Title: Mus musculus SEC14-like protein 2 (Sec14l2)

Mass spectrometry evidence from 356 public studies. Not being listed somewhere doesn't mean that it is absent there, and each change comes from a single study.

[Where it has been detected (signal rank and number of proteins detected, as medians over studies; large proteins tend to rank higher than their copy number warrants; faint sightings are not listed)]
• liver | rank 220 of 4300 (99 studies, middle half 160 to 290)
• lung tumor | rank 490 of 5500 (1 study)
• primary hepatocytes | rank 470 of 4900 (2 studies, 420 to 520)
• bronchoalveolar lavage fluid | rank 340 of 1900 (2 studies, 260 to 420)
• reticulocytes | rank 360 of 2000 (1 study)
• hepatocytes | rank 520 of 3600 (6 studies, 200 to 1600)
• lung | rank 1100 of 5700 (19 studies, middle half 310 to 1700)
• corpus callosum | rank 1100 of 5100 (2 studies, 630 to 1500)
• Paneth cells (Mus musculus with Salmonella enterica) | rank 1000 of 4600 (1 study)
• nucleus accumbens | rank 1100 of 5400 (1 study)
• small intestine | rank 1200 of 6000 (2 studies)
• olfactory bulb | rank 950 of 3600 (3 studies, 950 to 1600)
• frontal cortex | rank 1100 of 4200 (3 studies, 680 to 1700)
• Paneth cells | rank 1200 of 4600 (1 study)
• rod photoreceptors | rank 580 of 1100 (1 study)
• C2C12 cells | rank 1500 of 7200 (1 study)
• intestine | rank 1400 of 6000 (4 studies, 1100 to 2700)
• alveolar type 2 cells | rank 1100 of 3700 (1 study)
• hippocampus | rank 1200 of 4200 (43 studies, middle half 980 to 1400)
• thalamus | rank 1800 of 8800 (1 study)
• midbrain | rank 1300 of 5100 (1 study)
• neural retina | rank 1500 of 6200 (2 studies, 1400 to 1600)
• cerebral cortex | rank 1400 of 5600 (12 studies, middle half 1200 to 1600)
• retina | rank 1300 of 4500 (12 studies, middle half 1100 to 1600)
• alveolar macrophages | rank 1200 of 4000 (1 study)
• forebrain | rank 1700 of 7600 (1 study)
• bone marrow | rank 1500 of 6200 (3 studies, 1100 to 2200)
• sperm | rank 1400 of 4600 (2 studies, 740 to 2000)
• type II pneumocytes | rank 820 of 1600 (1 study)
• cortex | rank 1400 of 4200 (3 studies, 1200 to 1400)
• hypothalamus | rank 1700 of 6200 (6 studies, 1300 to 1900)
• brain | rank 1500 of 4400 (41 studies, middle half 1300 to 1800)
• striatum | rank 1600 of 5400 (8 studies, middle half 1300 to 2000)
• prefrontal cortex | rank 1700 of 5600 (4 studies, 1300 to 2100)
• spleen | rank 2100 of 8100 (7 studies, 1200 to 3300)
• brainstem | rank 1700 of 5000 (2 studies, 1600 to 1700)
• dentate gyrus granule cell layer | rank 1500 of 3700 (1 study)
• forebrain excitatory neurons | rank 1700 of 4700 (1 study)
• dentate gyrus | rank 1600 of 3800 (2 studies, 1500 to 1700)
• sciatic nerve | rank 2200 of 7000 (3 studies, 2100 to 3800)
• jejunum | rank 2000 of 5400 (3 studies, 490 to 2800)
• hippocampal CA pyramidal cell layer | rank 1600 of 3800 (1 study)
• cerebellum | rank 2100 of 5700 (8 studies, middle half 1600 to 2400)
• femur | rank 2200 of 6200 (1 study)
• spinal cord | rank 1700 of 3300 (5 studies, 810 to 2000)
• pelvis | rank 2300 of 6100 (1 study)
• paw skin | rank 2500 of 6900 (2 studies, 2300 to 2600)
• B16 cells | rank 2200 of 5600 (1 study)
• motor cortex | rank 1400 of 2100 (1 study)
• cortical cultures | rank 2000 of 4200 (1 study)
• aorta | rank 2000 of 4200 (2 studies, 1300 to 2700)
• cortical GFP-negative cells | rank 2200 of 4700 (1 study)
• dorsal root ganglion | rank 3000 of 8800 (2 studies, 2600 to 3400)
• small intestine epithelium | rank 2200 of 4900 (1 study)
• LM3 cells | rank 2400 of 5800 (1 study)
• forearm bone | rank 2600 of 6400 (1 study)
• ventral tegmental area | rank 1800 of 3200 (1 study)
• spinal cord stem cell cultures | rank 2300 of 4900 (1 study)
• nucleus pulposus | rank 2200 of 4300 (1 study)
• ileum | rank 2700 of 6100 (1 study)
• right atrium | rank 2500 of 5500 (1 study)
• astrocytes | rank 2900 of 6800 (2 studies, 900 to 4800)
• cancer-associated fibroblasts | rank 2600 of 5500 (1 study)
• glomeruli | rank 3500 of 9700 (1 study)
• cortical cultures (Mus musculus with Human alphaherpesvirus 1) | rank 2300 of 4100 (1 study)
• brain endothelial cells | rank 2700 of 5500 (3 studies, 2000 to 3400)
• subcutaneous adipose tissue | rank 3400 of 8700 (1 study)
• heart left ventricle | rank 2600 of 5100 (1 study)
• peripheral nerve | rank 2100 of 2900 (1 study)
• neuroblastoma tumor | rank 3400 of 8200 (2 studies, 3300 to 3600)
• left atrium | rank 2900 of 5500 (1 study)
• microglia | rank 3100 of 6100 (8 studies, middle half 2600 to 3600)
• MH22a cells | rank 3100 of 6300 (1 study)
• visceral adipose tissue | rank 3800 of 8700 (1 study)
• cultured hippocampal neurons | rank 2700 of 4400 (1 study)
• hippocampal neurons | rank 3500 of 7300 (2 studies, 3100 to 3800)
• heart | rank 2800 of 4700 (3 studies, 1900 to 2900)
• calvaria | rank 2800 of 4600 (1 study)
• quadriceps muscle | rank 2700 of 4000 (1 study)
• BV-2 cells | rank 4000 of 8100 (1 study)
• liver sinusoidal endothelial cells | rank 3700 of 6500 (1 study)
• brown adipose tissue | rank 4200 of 7900 (1 study)
• blood myeloid cells | rank 3700 of 6000 (1 study)
• Ba/F3 cells | rank 3400 of 4900 (1 study)
• testis | rank 4800 of 9600 (2 studies, 3700 to 5800)
• embryo | rank 3700 of 5700 (1 study)
• cultured microglia | rank 4200 of 7000 (1 study)
• posterior presomitic mesoderm | rank 4500 of 7800 (1 study)
• preosteoclasts | rank 3800 of 5600 (1 study)
• hippocampal graft (Homo sapiens with Mus musculus) | rank 4600 of 7600 (1 study)
• pancreas | rank 4600 of 7400 (2 studies, 4200 to 4900)
• cortical neurons | rank 4500 of 6900 (1 study)
• gonadal adipose tissue | rank 4400 of 6400 (1 study)
• thoracic aorta | rank 4900 of 7900 (1 study)
• kidney | rank 4600 of 6800 (3 studies, 3200 to 4700)
• stomach | rank 5000 of 7700 (1 study)
• somites | rank 5200 of 7800 (1 study)
• anterior presomitic mesoderm | rank 5200 of 7800 (1 study)

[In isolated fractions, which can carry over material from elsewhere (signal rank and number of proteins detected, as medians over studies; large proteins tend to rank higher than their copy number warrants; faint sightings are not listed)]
• liver, post-nuclear supernatant | rank 99 of 3800 (1 study)
• lung, nuclear extract | rank 150 of 7400 (1 study)
• liver, cytoplasm | rank 160 of 6600 (1 study)
• liver, nuclear extract | rank 220 of 6500 (1 study)
• liver, extracellular vesicles | rank 140 of 1400 (1 study)
• liver, membranes | rank 270 of 3500 (1 study)
• primary hepatocytes, culture medium | rank 290 of 2900 (1 study)
• brain, membranes | rank 250 of 1100 (1 study)
• hepatocytes, culture medium | rank 350 of 1400 (1 study)
• liver, mitochondria | rank 530 of 2500 (2 studies, 470 to 590)
• blood serum, depleted of abundant proteins | rank 450 of 1700 (2 studies, 150 to 760)
• hippocampus, cytosol | rank 1000 of 7800 (1 study)
• retina photoreceptor segments, photoreceptor segments | rank 700 of 3000 (1 study)
• primary hepatocytes, insoluble fraction | rank 600 of 2200 (1 study)
• lung, extracellular vesicles | rank 710 of 2600 (1 study)
• retina outer nuclear layer, outer nuclear layer | rank 860 of 3200 (1 study)
• C2C12 cells, cytoplasm | rank 1400 of 6900 (1 study)
• cerebral cortex, cytosol | rank 1600 of 8200 (1 study)
• cerebral cortex, synaptoneurosomes | rank 1900 of 8600 (1 study)
• hippocampus, synaptosomes | rank 2000 of 8100 (1 study)
• cerebral cortex, synaptosomes | rank 2100 of 8100 (1 study)
• brain microvessels, microvascular fragments | rank 2500 of 9100 (1 study)

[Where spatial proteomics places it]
• cytoplasm | liver

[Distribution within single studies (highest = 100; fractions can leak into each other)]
• right atrium 100, left atrium 66, left ventricle 28, right ventricle 25
• liver 100, skeletal muscle 46, telencephalon 38, cerebellum 36, down to spleen 24
• liver 100, brain 12, kidney 7
• lung 100
• microglia 100, BV-2 cells 46, cultured microglia 37
• liver 100, brain 13, kidney 6
• liver 100, small intestine 27, brain 26, bone marrow 21, down to gonadal adipose tissue 5
• dorsal spinal cord 100, sciatic nerve 44, paw skin 34, dorsal root ganglion 32

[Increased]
• Ybx1 shRNA knockdown vs non-targeting shRNA [mouse Ba/F3 pro-B cells expressing JAK2 V617F]: 1.7× (n=4)
• quizartinib (24 h) vs untreated [mouse Ba/F3 cells expressing FLT3-ITD with the insertion in the juxtamembrane domain]: 1.7× (n=4)
• 5 days after Trypanosoma brucei brucei infection vs before infection, in control Black mice [blood plasma of C57BL/6 (Black) mice]: 6.7× (n=4)
• 5 days after Trypanosoma brucei brucei infection vs before infection, in haptoglobin-knockout mice [blood plasma of haptoglobin-knockout mice]: 4.9× (n=4)
• 4 weeks vs 1 week of age [brain of C57BL/6J mice]: 4× (n=9)
• diet-induced obesity (high-fat diet) vs normal chow control [brown adipose tissue of adult male C57BL/6J mice]: 1.7× (n=6)
• differentiated enterocyte-like state (Wnt inhibition with IWP-2) vs crypt-like state (Wnt stimulation with CHIR99021) [mini-gut organoids grown from mouse Lgr5+ intestinal stem cells in Matrigel]: 6.6× (n=3)
• differentiated (Wnt inhibition, IWP-2) vs crypt-like (Wnt stimulation, CHIR99021) [mini-gut organoids grown in Matrigel from mouse Lgr5+ intestinal stem cells]: 6.7× (n=3)
• Slc6a6 (TauT) knockout vs wild type [Lin-negative leukemia stem cells sorted from spleens of leukemic mice]: 2.6× (n=5)
• NPLC0393 vs no NPLC0393, both with CCl4 [liver of male C57BL/6 mice]: 1.4× (n=3)
• 4 weeks vs 1 week of age [liver of C57BL/6J mice]: 1.9× (n=10)
• APP NL-G-F knock-in vs wild type, 12 months old [CD11b-positive microglia isolated from cerebrum of mice]: 1.6× (n=3)
• chronic hypoxia vs standard chow diet (normoxia) [right ventricle of adult mice]: quantified only in RV hypoxia (n=4)
• imiquimod with vehicle gel vs vehicle gel only [back skin of adult mice]: 1.7× (n=6)
• dietary restriction vs ad libitum feeding [small intestinal crypts of young mice]: 1.6× (n=4)

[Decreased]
• adenine-induced chronic kidney disease vs control diet, both vehicle-treated [tibial bone marrow of adult male C57BL/6JCrl mice]: 1.7× (n=5)
• Zbed6 knockout vs wild type [C2C12 mouse myoblast cells]: 2.2×
• Pex2 knockout vs control [cerebral cortex of 10-day-old mice]: 1.6× (n=5)
• Clpp knockout vs control, both with non-targeting siRNA [immortalized mouse embryonic fibroblasts]: quantified only in control (n=3)
• Clpp knockout plus Lonp1 knockdown vs control [immortalized mouse embryonic fibroblasts]: quantified only in control (n=3)
• medium from Atg7 knockout adipocytes vs medium from wild type adipocytes, both on high-fat diet [medium conditioned for 24 h by gonadal white adipose tissue adipocytes from high-fat-diet-fed mice]: 2.7× (n=4)
• DEN-induced tumor vs saline-treated liver [mitochondria isolated from liver of adult C3H/HeJ mice]: 4.8× (n=8)
• DEN-induced tumor vs nontumor tissue of DEN-treated mice [mitochondria isolated from liver of adult C3H/HeJ mice]: 2.9× (n=9)
• Apc/Smad4 intestinal cancer cachexia vs wild-type littermates, females [liver of C57BL/6N-background mice]: 1.7× (n=2)
• Apc/Smad4 intestinal cancer cachexia vs wild-type littermates, males [liver of C57BL/6N-background mice]: 1.6× (n=2)
• SEKI melanoma xenograft cachexia vs tumour-free controls, females [liver of BALB/c nude mice]: 1.5× (n=2)
• SEKI melanoma xenograft cachexia vs tumour-free controls, males [liver of BALB/c nude mice]: 1.4× (n=2)
• CDAHFD vs regular chow [liver of mice]: 1.7× (n=6)
• CCl4 vs olive oil control [liver of male C57BL/6 mice]: 1.4× (n=3)
• MYC-driven hepatocellular carcinoma (MYC on) vs normal liver (MYC off) [liver of LAP-tTA/tetO-MYC mice]: 4.8× (n=9)
• hepatocyte Tsc1 knockout with RagA GTP vs wild type [livers of adult female mice after 24 h fasting]: 1.3× (n=4)
• liver-specific Lonp1 knockout vs wild type [liver of mice]: 3.4× (n=3)
• C26 tumour-bearing cachexia vs PBS control, both vehicle-treated [liver of adult male CD2F1 mice]: 1.5× (n=4)
• long-acting glucagon analogue vs vehicle, chow diet [liver of mice]: 1.5× (n=4)
• zygotene vs leptotene spermatocytes [sorted male germ cells from mouse testis]: 1.8× (n=3)
• early pachytene vs zygotene spermatocytes [sorted male germ cells from mouse testis]: 1.8× (n=3)
• 8 weeks vs 4 weeks of age [spleen of C57BL/6J mice]: 1.8× (n=10)

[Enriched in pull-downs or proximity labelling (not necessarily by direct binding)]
• GR ChIP vs IgG ChIP, high-fat diet [anti-GR chromatin pull-downs from liver of mice on a high-fat diet vs anti-IgG chromatin pull-downs from liver of mice on a high-fat diet]: quantified only in HF GR (n=3)

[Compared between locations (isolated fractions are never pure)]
• MoVes vs large EVs [extracellular vesicles from mouse 4T1 breast cancer cells]: 2.3× lower (n=3)
• isolated brain endothelial cells vs full brain tissue [Mus musculus]: 6.5× lower (n=4)
• dorsal spinal cord vs dorsal root ganglia [Mus musculus]: 3.2× higher (n=6)
• RFP-positive vs reporter-negative cells [FACS-sorted cells from mouse embryonic stem cell-derived gastruloids]: 2.1× higher (n=3)
• kidney vs brain [Mus musculus]: 1.7× lower (n=2)
• kidney vs brain [Mus musculus]: 2.1× lower (n=2)
• kidney vs liver, ZT4 [Mus musculus nuclear extract]: 52× lower (n=3)
• kidney vs liver, ZT7 [Mus musculus nuclear extract]: 34× lower (n=3)
• kidney vs liver, ZT10 [Mus musculus nuclear extract]: 36× lower (n=3)
• left atrium vs left ventricle [heart tissue of mice]: 2.4× higher (n=3)
• Lgr5-high cells vs Lgr5-low cells [Mus musculus]: 2.5× lower (n=12)
• liver vs kidney [Mus musculus]: 3.3× higher (n=4)
• liver vs brain [Mus musculus]: 8.6× higher (n=2)
• liver vs brain [Mus musculus]: 7.5× higher (n=2)
• lung vs kidney [Mus musculus]: quantified only in lung (n=3)
• lung vs liver, ZT10 [Mus musculus nuclear extract]: 1.9× lower (n=3)
• right atrium vs right ventricle [heart tissue of mice]: 3.9× higher (n=3)

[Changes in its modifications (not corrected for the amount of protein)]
• S46 phosphorylation (Q99J08): pilocarpine-induced status epilepticus vs mock treatment, both 24 h after, diazepam given to both [hippocampus of adult male C57BL/6N mice]: 1.4× higher (n=4)
• S46 phosphorylation (Q99J08): long-acting glucagon analogue vs vehicle, chow diet [liver of mice]: 1.7× higher (n=4)
• T401 phosphorylation (Q99J08): long-acting glucagon analogue vs vehicle, chow diet [liver of mice]: 3.3× lower (n=4)
• T401 phosphorylation (Q99J08): long-acting glucagon analogue vs vehicle, wild type on high-fat diet [liver of mice]: 2.2× lower (n=4)
• T401 phosphorylation (Q99J08): low dose SKF vs vehicle [striatum of mice]: quantified only in vehicle (n=4)